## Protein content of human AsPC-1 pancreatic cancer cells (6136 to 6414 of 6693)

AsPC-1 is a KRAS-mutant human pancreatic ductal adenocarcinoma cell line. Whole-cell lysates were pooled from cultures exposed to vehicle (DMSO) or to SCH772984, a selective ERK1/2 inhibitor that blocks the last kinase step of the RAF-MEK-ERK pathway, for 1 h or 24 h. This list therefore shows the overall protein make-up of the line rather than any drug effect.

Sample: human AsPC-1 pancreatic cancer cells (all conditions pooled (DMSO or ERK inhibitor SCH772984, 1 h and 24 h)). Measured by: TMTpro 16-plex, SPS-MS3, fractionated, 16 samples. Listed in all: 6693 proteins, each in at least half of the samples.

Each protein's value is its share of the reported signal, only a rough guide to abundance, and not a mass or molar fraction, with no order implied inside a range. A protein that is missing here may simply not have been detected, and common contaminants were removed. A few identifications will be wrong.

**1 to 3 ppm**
- ABCC5, ATP-binding cassette sub-family C member 5
- ABLIM3, Actin-binding LIM protein 3
- ABTB1, Ankyrin repeat and BTB/POZ domain-containing protein 1
- ACOT4, Peroxisomal succinyl-coenzyme A thioesterase
- ACTR3B, Actin-related protein 3B
- AFF1, AF4/FMR2 family member 1
- AFMID, Kynurenine formamidase
- ALG10B/ALG10, Dol-P-Glc:Glc(2)Man(9)GlcNAc(2)-PP-Dol alpha-1,2-glucosyltransferase
- ALKBH8, tRNA (carboxymethyluridine(34)-5-O)-methyltransferase ALKBH8
- ALMS1, Centrosome-associated protein ALMS1
- AMFR, E3 ubiquitin-protein ligase AMFR
- AMPD3, AMP deaminase 3
- AP1AR, AP-1 complex-associated regulatory protein
- AP5B1, AP-5 complex subunit beta-1
- ARAP2, Arf-GAP with Rho-GAP domain, ANK repeat and PH domain-containing protein 2
- ARL14EP, ARL14 effector protein
- ARL5A, ADP-ribosylation factor-like protein 5A
- ARSL, Arylsulfatase L
- ARVCF, Splicing regulator ARVCF
- ATP2A3, Sarcoplasmic/endoplasmic reticulum calcium ATPase 3
- ATXN3, Ataxin-3
- AXIN1, Axin-1
- B3GALT6, Beta-1,3-galactosyltransferase 6
- B3GNT2, N-acetyllactosaminide beta-1,3-N-acetylglucosaminyltransferase 2
- B4GALT3, Beta-1,4-galactosyltransferase 3
- BLTP3A, Bridge-like lipid transfer protein family member 3A
- BLZF1, Golgin-45
- BMI1, Polycomb complex protein BMI-1
- BORCS7, BLOC-1-related complex subunit 7
- BPGM, Bisphosphoglycerate mutase
- BRMS1L, Breast cancer metastasis-suppressor 1-like protein
- BRPF1, Peregrin
- BTBD10, BTB/POZ domain-containing protein 10
- C18orf21, UPF0711 protein C18orf21
- CABLES1, CDK5 and ABL1 enzyme substrate 1
- CARD11, Caspase recruitment domain-containing protein 11
- CCDC82, Coiled-coil domain-containing protein 82
- CDC25B, M-phase inducer phosphatase 2
- CDC42EP1, Cdc42 effector protein 1
- CDC42EP5, Cdc42 effector protein 5
- CDKN1B, Cyclin-dependent kinase inhibitor 1B
- CDKN2B/CDKN2A, Cyclin-dependent kinase 4 inhibitor B
- CELSR3, Cadherin EGF LAG seven-pass G-type receptor 3
- CENPC, Centromere protein C
- CENPM, Centromere protein M
- CEP120, Centrosomal protein of 120 kDa
- CEP20, Centrosomal protein 20
- CERS5, Ceramide synthase 5
- CHD9, Chromodomain-helicase-DNA-binding protein 9
- CHTF8, Chromosome transmission fidelity protein 8 homolog
- CLOCK, Circadian locomoter output cycles protein kaput
- COMMD5, COMM domain-containing protein 5
- COMMD7, COMM domain-containing protein 7
- COPRS, Coordinator of PRMT5 and differentiation stimulator
- CTU1, Cytoplasmic tRNA 2-thiolation protein 1
- CYB561, Transmembrane ascorbate-dependent reductase CYB561
- DCP2, m7GpppN-mRNA hydrolase
- DENND4A, C-myc promoter-binding protein
- DEPDC7, DEP domain-containing protein 7
- DGCR8, Microprocessor complex subunit DGCR8
- DHX58, ATP-dependent RNA helicase DHX58
- DMTN, Dematin
- DNLZ, DNL-type zinc finger protein
- DOCK2, Dedicator of cytokinesis protein 2
- DOP1B, Protein DOP1B
- DOT1L, Histone-lysine N-methyltransferase, H3 lysine-79 specific
- DPH7, Diphthine methyltransferase
- DPY30, Protein dpy-30 homolog
- DROSHA, Ribonuclease 3
- DTL, Denticleless protein homolog
- DVL3, Segment polarity protein dishevelled homolog DVL-3
- ECHDC3, Enoyl-CoA hydratase domain-containing protein 3, mitochondrial
- EEF1AKMT4/EEF1AKMT4-ECE2, EEF1A lysine methyltransferase 4
- EGFL7, Epidermal growth factor-like protein 7
- ENTPD4, Ectonucleoside triphosphate diphosphohydrolase 4
- ERN1, Serine/threonine-protein kinase/endoribonuclease IRE1
- ESCO2, N-acetyltransferase ESCO2
- FADS3, Fatty acid desaturase 3
- FAM110C, Protein FAM110C
- FBXO42, F-box only protein 42
- FBXO9, F-box only protein 9
- FER, Tyrosine-protein kinase Fer
- FIG4, Polyphosphoinositide phosphatase
- FLCN, Folliculin
- FNIP1, Folliculin-interacting protein 1
- FUCA1, Tissue alpha-L-fucosidase
- GAB2, GRB2-associated-binding protein 2
- GALNT12, Polypeptide N-acetylgalactosaminyltransferase 12
- GGACT, Gamma-glutamylaminecyclotransferase
- GJB3, Gap junction beta-3 protein
- GMCL1, Germ cell-less protein-like 1
- GNPTAB, N-acetylglucosamine-1-phosphotransferase subunits alpha/beta
- GPAM, Glycerol-3-phosphate acyltransferase 1, mitochondrial
- GRAMD2B, GRAM domain-containing protein 2B
- GTPBP2, GTP-binding protein 2
- HASPIN, Serine/threonine-protein kinase haspin
- HAUS8, HAUS augmin-like complex subunit 8
- HDDC3, Guanosine-3',5'-bis(diphosphate) 3'-pyrophosphohydrolase MESH1
- HERPUD1, Homocysteine-responsive endoplasmic reticulum-resident ubiquitin-like domain member 1 protein
- HERPUD2, Homocysteine-responsive endoplasmic reticulum-resident ubiquitin-like domain member 2 protein
- HGFAC, Hepatocyte growth factor activator serine protease
- HMGN3, High mobility group nucleosome-binding domain-containing protein 3
- IFNAR1, Interferon alpha/beta receptor 1
- IGSF8, Immunoglobulin superfamily member 8
- IL32, Interleukin-32
- ING1, Inhibitor of growth protein 1
- ING5, Inhibitor of growth protein 5
- INO80B, INO80 complex subunit B
- IP6K1, Inositol hexakisphosphate kinase 1
- IQSEC1, IQ motif and SEC7 domain-containing protein 1
- IRAK2, Interleukin-1 receptor-associated kinase-like 2
- ITPKA, Inositol-trisphosphate 3-kinase A
- KAT5, Histone acetyltransferase KAT5
- KATNB1, Katanin p80 WD40 repeat-containing subunit B1
- KCNAB2, Voltage-gated potassium channel subunit beta-2
- KCNK6, Potassium channel subfamily K member 6
- KCTD5, BTB/POZ domain-containing protein KCTD5
- KDM2B, Lysine-specific demethylase 2B
- KIAA0930, Uncharacterized protein KIAA0930
- LARP1B, La-related protein 1B
- LCOR, Ligand-dependent corepressor
- LENG1, Leukocyte receptor cluster member 1
- LETMD1, LETM1 domain-containing protein 1
- LGR4, Leucine-rich repeat-containing G-protein coupled receptor 4
- LIAS, Lipoyl synthase, mitochondrial
- LIPE, Hormone-sensitive lipase
- LMBR1, Limb region 1 protein homolog
- MAGI3, Membrane-associated guanylate kinase, WW and PDZ domain-containing protein 3
- MAML1, Mastermind-like protein 1
- MANEAL, Glycoprotein endo-alpha-1,2-mannosidase-like protein
- MBLAC2, Acyl-coenzyme A thioesterase MBLAC2
- MED7, Mediator of RNA polymerase II transcription subunit 7
- METTL9, Protein-L-histidine N-pros-methyltransferase
- MGRN1, E3 ubiquitin-protein ligase MGRN1
- MIGA2, Mitoguardin 2
- MINDY1, Ubiquitin carboxyl-terminal hydrolase MINDY-1
- MMP15, Matrix metalloproteinase-15
- MON1B, Vacuolar fusion protein MON1 homolog B
- MPP2, MAGUK p55 subfamily member 2
- MRFAP1, MORF4 family-associated protein 1
- MTBP, Mdm2-binding protein
- N4BP2L2, NEDD4-binding protein 2-like 2
- NAV3, Neuron navigator 3
- NBR1, Next to BRCA1 gene 1 protein
- NDOR1, NADPH-dependent diflavin oxidoreductase 1
- NDUFAF5, Arginine-hydroxylase NDUFAF5, mitochondrial
- NEK1, Serine/threonine-protein kinase Nek1
- NEURL4, Neuralized-like protein 4
- NFKBIE, NF-kappa-B inhibitor epsilon
- NIPA1, Magnesium transporter NIPA1
- NISCH, Nischarin
- NOL12, Nucleolar protein 12
- NRF1, Nuclear respiratory factor 1
- NSMCE4A, Non-structural maintenance of chromosomes element 4 homolog A
- NUDT18, 8-oxo-dGDP phosphatase NUDT18
- NUS1, Dehydrodolichyl diphosphate synthase complex subunit NUS1
- ORAI1, Calcium release-activated calcium channel protein 1
- ORMDL2, ORM1-like protein 2
- OXLD1, Oxidoreductase-like domain-containing protein 1
- P2RY2, P2Y purinoceptor 2
- PABIR2, PABIR family member 2
- PGGHG, Protein-glucosylgalactosylhydroxylysine glucosidase
- PHF2, Lysine-specific demethylase PHF2
- PHLPP2, PH domain leucine-rich repeat-containing protein phosphatase 2
- PHOX2B/PHOX2A, Paired mesoderm homeobox protein 2B
- PLEKHJ1, Pleckstrin homology domain-containing family J member 1
- PLEKHM1, Pleckstrin homology domain-containing family M member 1
- PNMA1, Paraneoplastic antigen Ma1
- POT1, Protection of telomeres protein 1
- PPP2R2D, Serine/threonine-protein phosphatase 2A 55 kDa regulatory subunit B delta isoform
- PRELID3B, PRELI domain containing protein 3B
- PRG4, Proteoglycan 4
- PRKAA2, 5'-AMP-activated protein kinase catalytic subunit alpha-2
- PRKCE/PRKCH, Protein kinase C epsilon type
- PRMT9, Protein arginine N-methyltransferase 9
- PXK, PX domain-containing protein kinase-like protein
- PYGM, Glycogen phosphorylase, muscle form
- QPCTL, Glutaminyl-peptide cyclotransferase-like protein
- RAB33B, Ras-related protein Rab-33B
- RAB5IF, GEL complex subunit OPTI
- RAD51, DNA repair protein RAD51 homolog 1
- RALBP1, RalA-binding protein 1
- RAMP1, Receptor activity-modifying protein 1
- RBL1, Retinoblastoma-like protein 1
- RBM24/RBM38, RNA-binding protein 24
- RBM45, RNA-binding protein 45
- RBM4B, RNA-binding protein 4B
- RCOR3, REST corepressor 3
- RELB, Transcription factor RelB
- RGL3, Ral guanine nucleotide dissociation stimulator-like 3
- RGS5, Regulator of G-protein signaling 5
- RHBDD1, Rhomboid-related protein 4
- RIN3, Ras and Rab interactor 3
- RLIG1, RNA ligase 1
- RNASEL, 2-5A-dependent ribonuclease
- RNF135, E3 ubiquitin-protein ligase RNF135
- RNF139, E3 ubiquitin-protein ligase RNF139
- RNF145, RING finger protein 145
- RNF169, E3 ubiquitin-protein ligase RNF169
- RPAP2, Putative RNA polymerase II subunit B1 CTD phosphatase RPAP2
- RPP21, Ribonuclease P protein subunit p21
- RXRA, Retinoic acid receptor RXR-alpha
- SECISBP2, Selenocysteine insertion sequence-binding protein 2
- SECTM1, Secreted and transmembrane protein 1
- SELENOS, Selenoprotein S
- SENP2, Sentrin-specific protease 2
- SIK2, Serine/threonine-protein kinase SIK2
- SKAP2, Src kinase-associated phosphoprotein 2
- SKP2, S-phase kinase-associated protein 2
- SLC11A2, Natural resistance-associated macrophage protein 2
- SLC16A4, Monocarboxylate transporter 5
- SLC27A1, Long-chain fatty acid transport protein 1
- SLC2A6, Solute carrier family 2, facilitated glucose transporter member 6
- SLC35D2, Nucleotide sugar transporter SLC35D2
- SLC39A6, Zinc transporter ZIP6
- SLC6A20, Sodium- and chloride-dependent transporter XTRP3
- SLC6A8, Sodium- and chloride-dependent creatine transporter 1
- SLC7A7, Y+L amino acid transporter 1
- SLC9A2, Sodium/hydrogen exchanger 2
- SMPD1, Sphingomyelin phosphodiesterase
- SMUG1, Single-strand selective monofunctional uracil DNA glycosylase
- SMYD4, Protein-lysine N-methyltransferase SMYD4
- SNX14, Sorting nexin-14
- SNX33, Sorting nexin-33
- SP2, Transcription factor Sp2
- SPOP, Speckle-type POZ protein
- SREK1IP1, Protein SREK1IP1
- SSBP3, Single-stranded DNA-binding protein 3
- SSH2, Protein phosphatase Slingshot homolog 2
- STIM2, Stromal interaction molecule 2
- STK11, Serine/threonine-protein kinase STK11
- STRA6, Receptor for retinol uptake STRA6
- STX17, Syntaxin-17
- TADA2B, Transcriptional adapter 2-beta
- TBL1X/TBL1Y, F-box-like/WD repeat-containing protein TBL1X
- TCEA2, Transcription elongation factor A protein 2
- THAP12, 52 kDa repressor of the inhibitor of the protein kinase
- THAP4, Peroxynitrite isomerase THAP4
- TICRR, Treslin
- TIMM10B, Mitochondrial import inner membrane translocase subunit Tim10 B
- TIMMDC1, Complex I assembly factor TIMMDC1, mitochondrial
- TMCO4, Transmembrane and coiled-coil domain-containing protein 4
- TMCO6, Transmembrane and coiled-coil domain-containing protein 6
- TMEM161A, Transmembrane protein 161A
- TMEM237, Transmembrane protein 237
- TMEM238, Transmembrane protein 238
- TMEM62, Transmembrane protein 62
- TMEM9, Proton-transporting V-type ATPase complex assembly regulator TMEM9
- TNFRSF1B, Tumor necrosis factor receptor superfamily member 1B
- TOP3A, DNA topoisomerase 3-alpha
- TRAF3, TNF receptor-associated factor 3
- TRAF5, TNF receptor-associated factor 5
- TRAM2, Translocating chain-associated membrane protein 2
- TRAPPC2B/TRAPPC2, Trafficking protein particle complex subunit 2B
- TREX1, Three-prime repair exonuclease 1
- TRPT1, tRNA 2'-phosphotransferase 1
- TSC22D2, TSC22 domain family protein 2
- TTC14, Tetratricopeptide repeat protein 14
- TUBE1, Tubulin epsilon chain
- TULP3, Tubby-related protein 3
- UBL3, Ubiquitin-like protein 3
- UGCG, Ceramide glucosyltransferase
- UGT8, 2-hydroxyacylsphingosine 1-beta-galactosyltransferase
- ULK3, Serine/threonine-protein kinase ULK3
- USF1, Upstream stimulatory factor 1
- USP32, Ubiquitin carboxyl-terminal hydrolase 32
- USP46, Ubiquitin carboxyl-terminal hydrolase 46
- VLDLR, Very low-density lipoprotein receptor
- WDR24, GATOR2 complex protein WDR24
- WDR7, WD repeat-containing protein 7
- WDR76, WD repeat-containing protein 76
- WDR87, WD repeat-containing protein 87
- WWC2, Protein WWC2
- WWP1, NEDD4-like E3 ubiquitin-protein ligase WWP1
- XPA, DNA repair protein complementing XP-A cells
- ZBTB11, Zinc finger and BTB domain-containing protein 11
- ZNF146, Zinc finger protein OZF
- ZNF280D, Zinc finger protein 280D
- ZNF410, Zinc finger protein 410